== Tol-Pal system beta propeller repeat protein TolB (tolB), Vibrio parahaemolyticus ==

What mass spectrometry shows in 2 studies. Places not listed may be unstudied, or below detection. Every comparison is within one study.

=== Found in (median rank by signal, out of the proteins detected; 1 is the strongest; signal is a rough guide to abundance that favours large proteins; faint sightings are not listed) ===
biofilm: no. 470 of 1600 (1 study)
cultured cells: no. 800 of 2200 (1 study)

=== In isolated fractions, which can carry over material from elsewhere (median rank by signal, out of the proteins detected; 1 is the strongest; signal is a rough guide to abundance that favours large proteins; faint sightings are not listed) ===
cultured cells, culture medium: no. 240 of 1200 (1 study)